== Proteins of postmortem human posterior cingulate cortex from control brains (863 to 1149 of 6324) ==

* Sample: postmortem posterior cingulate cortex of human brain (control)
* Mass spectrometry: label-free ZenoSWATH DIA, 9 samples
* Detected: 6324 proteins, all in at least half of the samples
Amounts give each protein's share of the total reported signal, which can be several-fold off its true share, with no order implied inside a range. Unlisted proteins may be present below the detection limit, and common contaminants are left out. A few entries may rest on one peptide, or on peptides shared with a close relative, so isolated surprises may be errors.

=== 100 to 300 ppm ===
Alpha-2-macroglobulin (A2M) [P01023]; AP2-associated protein kinase 1 (AAK1) [Q2M2I8]; Active breakpoint cluster region-related protein (ABR) [Q12979]; Very long-chain specific acyl-CoA dehydrogenase, mitochondrial (ACADVL) [P49748]; Acyl-coenzyme A thioesterase 9, mitochondrial (ACOT9) [Q9Y305]; Long-chain-fatty-acid--CoA ligase 6 (ACSL6) [Q9UKU0]; Beta-actin-like protein 2 (ACTBL2) [Q562R1]; Alpha-actinin-2 (ACTN2) [P35609]; Actin-related protein 3B (ACTR3B) [Q9P1U1]; Disintegrin and metalloproteinase domain-containing protein 22 (ADAM22) [Q9P0K1]; Arf-GAP with GTPase, ANK repeat and PH domain-containing protein 3 (AGAP3) [Q96P47]; Protein AHNAK2 (AHNAK2) [Q8IVF2]; Apoptosis-inducing factor 1, mitochondrial (AIFM1) [O95831]; A-kinase anchor protein 12 (AKAP12) [Q02952]; Aflatoxin B1 aldehyde reductase member 2 (AKR7A2) [O43488]; Aldehyde dehydrogenase 1A1 (ALDH1A1) [P00352]; Annexin A2 (ANXA2) [P07355]; AP-1 complex subunit beta-1 (AP1B1) [Q10567]; AP-1 complex subunit mu-1 (AP1M1) [Q9BXS5]; AP-3 complex subunit beta-2 (AP3B2) [Q13367]; AP-3 complex subunit delta-1 (AP3D1) [O14617]; AP-3 complex subunit mu-2 (AP3M2) [P53677]; Apolipoprotein A-I (APOA1) [P02647]; Rho guanine nucleotide exchange factor 2 (ARHGEF2) [Q92974]; ADP-ribosylation factor-like protein 6-interacting protein 1 (ARL6IP1) [Q15041]; ADP-ribosylation factor-like protein 8A (ARL8A) [Q96BM9]; Acid-sensing ion channel 1 (ASIC1) [P78348]; Argininosuccinate synthase (ASS1) [P00966]; ATPase family AAA domain-containing protein 3A (ATAD3A) [Q9NVI7].
Caytaxin (ATCAY) [Q86WG3]; Bifunctional purine biosynthesis protein ATIC (ATIC) [P31939]; Plasma membrane calcium-transporting ATPase 3 (ATP2B3) [Q16720]; ATP synthase peripheral stalk subunit d, mitochondrial (ATP5PD) [O75947]; V-type proton ATPase subunit F (ATP6V1F) [Q16864]; Phospholipid-transporting ATPase IB (ATP8A2) [Q9NTI2]; ATP synthase mitochondrial F1 complex assembly factor 1 (ATPAF1) [Q5TC12]; BAR/IMD domain-containing adapter protein 2 (BAIAP2) [Q9UQB8]; Dehydrogenase/reductase SDR family member 6 (BDH2) [Q9BUT1]; Serine/threonine-protein kinase B-raf (BRAF) [P15056]; BRI3-binding protein (BRI3BP) [Q8WY22]; Calcium-binding protein 39 (CAB39) [Q9Y376]; Calcium-binding protein 39-like (CAB39L) [Q9H9S4]; Calpain-1 catalytic subunit (CAPN1) [P07384]; Calpain-2 catalytic subunit (CAPN2) [P17655]; F-actin-capping protein subunit alpha-1 (CAPZA1) [P52907]; Caskin-1 (CASKIN1) [Q8WXD9]; Catalase (CAT) [P04040]; Hsp90 co-chaperone Cdc37 (CDC37) [Q16543]; Cadherin-13 (CDH13) [P55290]; Cell death-inducing p53-target protein 1 (CDIP1) [Q9H305]; Phosphatidate cytidylyltransferase 2 (CDS2) [O95674]; Charged multivesicular body protein 6 (CHMP6) [Q96FZ7]; Chloride intracellular channel protein 4 (CLIC4) [Q9Y696]; Carboxymethylenebutenolidase homolog (CMBL) [Q96DG6]; Collagen alpha-1(IV) chain (COL4A1) [P02462]; Collagen alpha-3(VI) chain (COL6A3) [P12111]; COP9 signalosome complex subunit 2 (COPS2) [P61201]; COP9 signalosome complex subunit 6 (COPS6) [Q7L5N1].
Coronin-1C (CORO1C) [Q9ULV4]; Carboxypeptidase E (CPE) [P16870]; Carnitine O-acetyltransferase (CRAT) [P43155]; CREB/ATF bZIP transcription factor (CREBZF) [Q9NS37]; Exportin-2 (CSE1L) [P55060]; Casein kinase II subunit alpha (CSNK2A1) [P68400]; Cystatin-C (CST3) [P01034]; Cathepsin B (CTSB) [P07858]; Src substrate cortactin (CTTN) [Q14247]; Cullin-3 (CUL3) [Q13618]; Protein CutA (CUTA) [O60888]; NADH-cytochrome b5 reductase 1 (CYB5R1) [Q9UHQ9]; CYFIP-related Rac1 interactor B (CYRIB) [Q9NUQ9]; Aspartate--tRNA ligase, cytoplasmic (DARS1) [P14868]; Dynactin subunit 3 (DCTN3) [O75935]; DNA damage-binding protein 1 (DDB1) [Q16531]; ATP-dependent RNA helicase DDX1 (DDX1) [Q92499]; Probable ATP-dependent RNA helicase DDX17 (DDX17) [Q92841]; Disco-interacting protein 2 homolog C (DIP2C) [Q9Y2E4]; GTP-binding protein Di-Ras2 (DIRAS2) [Q96HU8]; ATP synthase subunit s, mitochondrial (DMAC2L) [Q99766]; DnaJ homolog subfamily A member 1 (DNAJA1) [P31689]; DnaJ homolog subfamily A member 2 (DNAJA2) [O60884]; DnaJ homolog subfamily C member 11 (DNAJC11) [Q9NVH1]; Dynamin-2 (DNM2) [P50570]; Aspartyl aminopeptidase (DNPEP) [Q9ULA0]; Dystonin (DST) [Q03001]; Cytoplasmic dynein 1 intermediate chain 2 (DYNC1I2) [Q13409]; Cytoplasmic dynein 1 light intermediate chain 1 (DYNC1LI1) [Q9Y6G9].
EF-hand domain-containing protein D2 (EFHD2) [Q96C19]; Eukaryotic translation initiation factor 5 (EIF5) [P55010]; Endonuclease domain-containing 1 protein (ENDOD1) [O94919]; Bifunctional glutamate/proline--tRNA ligase (EPRS1) [P07814]; ERI1 exoribonuclease 3 (ERI3) [O43414]; Endoplasmic reticulum resident protein 29 (ERP29) [P30040]; Tissue factor (F3) [P13726]; Phenylalanine--tRNA ligase alpha subunit (FARSA) [Q9Y285]; Fatty acid synthase (FASN) [P49327]; F-box only protein 22 (FBXO22) [Q8NEZ5]; Farnesyl pyrophosphate synthase (FDPS) [P14324]; Fibroblast growth factor 12 (FGF12) [P61328]; Mitochondrial fission 1 protein (FIS1) [Q9Y3D6]; Peptidyl-prolyl cis-trans isomerase FKBP1A (FKBP1A) [P62942]; Fructosamine-3-kinase (FN3K) [Q9H479]; Fibronectin type III and SPRY domain-containing protein 1 (FSD1) [Q9BTV5]; FXYD domain-containing ion transport regulator 6 (FXYD6) [Q9H0Q3]; FXYD domain-containing ion transport regulator 7 (FXYD7) [P58549]; Glucose-6-phosphate 1-dehydrogenase (G6PD) [P11413]; Gamma-aminobutyric acid receptor subunit gamma-2 (GABRG2) [P18507]; Glycine--tRNA ligase (GARS1) [P41250]; Ganglioside-induced differentiation-associated protein 1-like 1 (GDAP1L1) [Q96MZ0]; Guanine nucleotide-binding protein subunit alpha-11 (GNA11) [P29992]; Guanine nucleotide-binding protein subunit beta-4 (GNB4) [Q9HAV0]; Guanine nucleotide-binding protein subunit beta-5 (GNB5) [O14775]; Glucosamine-6-phosphate deaminase 1 (GNPDA1) [P46926]; Gephyrin (GPHN) [Q9NQX3]; COP9 signalosome complex subunit 1 (GPS1) [Q13098]; Metabotropic glutamate receptor 3 (GRM3) [Q14832].
Glycogenin-1 (GYG1) [P46976]; Histone H1.0 (H1-0) [P07305]; Heme-binding protein 1 (HEBP1) [Q9NRV9]; 3-hydroxyisobutyryl-CoA hydrolase, mitochondrial (HIBCH) [Q6NVY1]; Heterogeneous nuclear ribonucleoprotein A3 (HNRNPA3) [P51991]; Heterogeneous nuclear ribonucleoprotein H (HNRNPH1) [P31943]; Heterogeneous nuclear ribonucleoprotein L (HNRNPL) [P14866]; Heterogeneous nuclear ribonucleoprotein M (HNRNPM) [P52272]; Haptoglobin (HP) [P00738]; Hippocalcin-like protein 4 (HPCAL4) [Q9UM19]; Very-long-chain 3-oxoacyl-CoA reductase (HSD17B12) [Q53GQ0]; Peroxisomal multifunctional enzyme type 2 (HSD17B4) [P51659]; Inactive hydroxysteroid dehydrogenase-like protein 1 (HSDL1) [Q3SXM5]; Hydroxysteroid dehydrogenase-like protein 2 (HSDL2) [Q6YN16]; Heat shock 70 kDa protein 4L (HSPA4L) [O95757]; Isoamyl acetate-hydrolyzing esterase 1 homolog (IAH1) [Q2TAA2]; Isocitrate dehydrogenase [NADP] cytoplasmic (IDH1) [O75874]; Interleukin enhancer-binding factor 3 (ILF3) [Q12906]; Importin-5 (IPO5) [O00410]; Isovaleryl-CoA dehydrogenase, mitochondrial (IVD) [P26440]; Potassium voltage-gated channel subfamily A member 2 (KCNA2) [P16389]; Kinesin-like protein KIF2A (KIF2A) [O00139]; GTPase KRas (KRAS) [P01116]; Kinectin (KTN1) [Q86UP2]; Laminin subunit gamma-1 (LAMC1) [P11047]; Lysosome-associated membrane glycoprotein 1 (LAMP1) [P11279]; LanC-like protein 2 (LANCL2) [Q9NS86]; Phospholysine phosphohistidine inorganic pyrophosphate phosphatase (LHPP) [Q9H008]; Lon protease homolog, mitochondrial (LONP1) [P36776].
Leucine-rich repeat-containing protein 57 (LRRC57) [Q8N9N7]; U6 snRNA-associated Sm-like protein LSm8 (LSM8) [O95777]; Lymphocyte antigen 6E (LY6E) [Q16553]; Microtubule-actin cross-linking factor 1, isoforms 1/2/3/4/5 (MACF1) [Q9UPN3]; Dual specificity mitogen-activated protein kinase kinase 4 (MAP2K4) [P45985]; Microtubule-associated protein RP/EB family member 1 (MAPRE1) [Q15691]; S-adenosylmethionine synthase isoform type-2 (MAT2A) [P31153]; NAD-dependent malic enzyme, mitochondrial (ME2) [P23368]; Monoglyceride lipase (MGLL) [Q99685]; Glutathione S-transferase 3, mitochondrial (MGST3) [O14880]; Methylmalonyl-CoA mutase, mitochondrial (MMUT) [P22033]; Mitochondrial carrier homolog 1 (MTCH1) [Q9NZJ7]; C-1-tetrahydrofolate synthase, cytoplasmic (MTHFD1) [P11586]; Unconventional myosin-Id (MYO1D) [O94832]; N-acetyl-D-glucosamine kinase (NAGK) [Q9UJ70]; Nicotinamide phosphoribosyltransferase (NAMPT) [P43490]; Nucleosome assembly protein 1-like 1 (NAP1L1) [P55209]; Asparagine--tRNA ligase, cytoplasmic (NARS1) [O43776]; Neuronal calcium sensor 1 (NCS1) [P62166]; Protein NDRG1 (NDRG1) [Q92597]; NADH dehydrogenase [ubiquinone] 1 alpha subcomplex subunit 11 (NDUFA11) [Q86Y39]; NADH dehydrogenase [ubiquinone] 1 beta subcomplex subunit 6 (NDUFB6) [O95139]; NADH dehydrogenase [ubiquinone] 1 beta subcomplex subunit 8, mitochondrial (NDUFB8) [O95169]; N-terminal EF-hand calcium-binding protein 1 (NECAB1) [Q8N987]; Nectin-1 (NECTIN1) [Q15223]; Protein NipSnap homolog 3A (NIPSNAP3A) [Q9UFN0]; Non-POU domain-containing octamer-binding protein (NONO) [Q15233]; Ribosyldihydronicotinamide dehydrogenase [quinone] (NQO2) [P16083]; Neurexin-1 (NRXN1) [Q9ULB1].
5'-nucleotidase domain-containing protein 3 (NT5DC3) [Q86UY8]; BDNF/NT-3 growth factors receptor (NTRK2) [Q16620]; Nuclear migration protein nudC (NUDC) [Q9Y266]; NudC domain-containing protein 3 (NUDCD3) [Q8IVD9]; Nuclear mitotic apparatus protein 1 (NUMA1) [Q14980]; Ornithine aminotransferase, mitochondrial (OAT) [P04181]; OCIA domain-containing protein 1 (OCIAD1) [Q9NX40]; UDP-N-acetylglucosamine--peptide N-acetylglucosaminyltransferase 110 kDa subunit (OGT) [O15294]; Obg-like ATPase 1 (OLA1) [Q9NTK5]; Opalin (OPALIN) [Q96PE5]; Proliferation-associated protein 2G4 (PA2G4) [Q9UQ80]; Polyadenylate-binding protein 1 (PABPC1) [P11940]; Phosphofurin acidic cluster sorting protein 1 (PACS1) [Q6VY07]; Protein PALS2 (PALS2) [Q9NZW5]; Ethanolamine-phosphate cytidylyltransferase (PCYT2) [Q99447]; Programmed cell death protein 6 (PDCD6) [O75340]; Dual specificity calcium/calmodulin-dependent 3',5'-cyclic nucleotide phosphodiesterase 1A (PDE1A) [P54750]; cGMP-dependent 3',5'-cyclic phosphodiesterase (PDE2A) [O00408]; Xaa-Pro dipeptidase (PEPD) [P12955]; Glycerol-3-phosphate phosphatase (PGP) [A6NDG6]; Phosphatidylinositol 5-phosphate 4-kinase type-2 alpha (PIP4K2A) [P48426]; Phosphatidylinositol 5-phosphate 4-kinase type-2 gamma (PIP4K2C) [Q8TBX8]; Phosphatidylinositol transfer protein alpha isoform (PITPNA) [Q00169]; 5'-3' exonuclease PLD3 (PLD3) [Q8IV08]; Pyridoxal phosphate homeostasis protein (PLPBP) [O94903]; Plastin-3 (PLS3) [P13797]; Plexin-A1 (PLXNA1) [Q9UIW2]; Pyridoxine-5'-phosphate oxidase (PNPO) [Q9NVS9]; POTE ankyrin domain family member I (POTEI) [P0CG38].
Inorganic pyrophosphatase (PPA1) [Q15181]; Liprin-alpha-3 (PPFIA3) [O75145]; Prolyl endopeptidase (PREP) [P48147]; Prolyl endopeptidase-like (PREPL) [Q4J6C6]; Protein kinase C alpha type (PRKCA) [P17252]; Protein kinase C epsilon type (PRKCE) [Q02156]; Protein kinase C iota type (PRKCI) [P41743]; Glucosidase 2 subunit beta (PRKCSH) [P14314]; DNA-dependent protein kinase catalytic subunit (PRKDC) [P78527]; Proteasome subunit alpha type-3 (PSMA3) [P25788]; Proteasome subunit alpha type-5 (PSMA5) [P28066]; Proteasome subunit beta type-2 (PSMB2) [P49721]; Proteasome subunit beta type-6 (PSMB6) [P28072]; Proteasome subunit beta type-7 (PSMB7) [Q99436]; 26S proteasome regulatory subunit 4 (PSMC1) [P62191]; 26S proteasome regulatory subunit 6A (PSMC3) [P17980]; 26S proteasome regulatory subunit 8 (PSMC5) [P62195]; 26S proteasome non-ATPase regulatory subunit 8 (PSMD8) [P48556]; Prostaglandin E synthase 3 (PTGES3) [Q15185]; Prostaglandin reductase 1 (PTGR1) [Q14914]; Prostaglandin reductase 2 (PTGR2) [Q8N8N7]; Tyrosine-protein phosphatase non-receptor type 11 (PTPN11) [Q06124]; Receptor-type tyrosine-protein phosphatase delta (PTPRD) [P23468]; Ras-related protein Rab-21 (RAB21) [Q9UL25]; Rab-like protein 6 (RABL6) [Q3YEC7]; UV excision repair protein RAD23 homolog B (RAD23B) [P54727]; Radixin (RDX) [P35241]; Regulator of G-protein signaling 7 (RGS7) [P49802]; Rho-related GTP-binding protein RhoG (RHOG) [P84095].
Mitochondrial Rho GTPase 1 (RHOT1) [Q8IXI2]; Protein rogdi homolog (ROGDI) [Q9GZN7]; Large ribosomal subunit protein uL5 (RPL11) [P62913]; Large ribosomal subunit protein uL13 (RPL13A) [P40429]; Large ribosomal subunit protein eL14 (RPL14) [P50914]; Large ribosomal subunit protein eL18 (RPL18) [Q07020]; Large ribosomal subunit protein eL22 (RPL22) [P35268]; Large ribosomal subunit protein uL14 (RPL23) [P62829]; Large ribosomal subunit protein uL15 (RPL27A) [P46776]; Large ribosomal subunit protein eL28 (RPL28) [P46779]; Large ribosomal subunit protein uL2 (RPL8) [P62917]; Large ribosomal subunit protein uL10 (RPLP0) [P05388]; Small ribosomal subunit protein uS11 (RPS14) [P62263]; Small ribosomal subunit protein uS9 (RPS16) [P62249]; Small ribosomal subunit protein uS5 (RPS2) [P15880]; Small ribosomal subunit protein uS7 (RPS5) [P46782]; Small ribosomal subunit protein eS7 (RPS7) [P62081]; Ryanodine receptor 2 (RYR2) [Q92736]; SUMO-activating enzyme subunit 1 (SAE1) [Q9UBE0]; Small COPII coat GTPase SAR1A (SAR1A) [Q9NR31]; Secretory carrier-associated membrane protein 1 (SCAMP1) [O15126]; Lysosome membrane protein 2 (SCARB2) [Q14108]; Vesicle-trafficking protein SEC22b (SEC22B) [O75396]; Alpha-1-antichymotrypsin (SERPINA3) [P01011]; Serpin B6 (SERPINB6) [P35237]; Splicing factor, proline- and glutamine-rich (SFPQ) [P23246]; Sideroflexin-5 (SFXN5) [Q8TD22]; Small glutamine-rich tetratricopeptide repeat-containing protein beta (SGTB) [Q96EQ0]; SH3 domain-binding glutamic acid-rich-like protein 2 (SH3BGRL2) [Q9UJC5].
Endophilin-A2 (SH3GL1) [Q99961]; Shootin-1 (SHTN1) [A0MZ66]; Superkiller complex protein 3 (SKIC3) [Q6PGP7]; Urea transporter 1 (SLC14A1) [Q13336]; Neutral amino acid transporter A (SLC1A4) [P43007]; Sodium/potassium/calcium exchanger 2 (SLC24A2) [Q9UI40]; Solute carrier family 2, facilitated glucose transporter member 1 (SLC2A1) [P11166]; Band 3 anion transport protein (SLC4A1) [P02730]; Spermidine synthase (SRM) [P19623]; Serine/arginine-rich splicing factor 4 (SRSF4) [Q08170]; Serine-threonine kinase receptor-associated protein (STRAP) [Q9Y3F4]; Syntaxin-12 (STX12) [Q86Y82]; Sulfotransferase 4A1 (SULT4A1) [Q9BR01]; TBC1 domain family member 24 (TBC1D24) [Q9ULP9]; Telomeric repeat-binding factor 2 (TERF2) [Q15554]; Voltage-gated monoatomic cation channel TMEM109 (TMEM109) [Q9BVC6]; Transmembrane protein 126A (TMEM126A) [Q9H061]; Tumor protein p63-regulated gene 1-like protein (TPRG1L) [Q5T0D9]; Twinfilin-2 (TWF2) [Q6IBS0]; NEDD8-conjugating enzyme Ubc12 (UBE2M) [P61081]; Ubiquitin-fold modifier 1 (UFM1) [P61960]; Vacuolar protein sorting-associated protein 26A (VPS26A) [O75436]; Vacuolar protein sorting-associated protein 26B (VPS26B) [Q4G0F5]; Vacuolar protein sorting-associated protein 4A (VPS4A) [Q9UN37]; Actin-binding protein WASF1 (WASF1) [Q92558]; X-ray repair cross-complementing protein 6 (XRCC6) [P12956].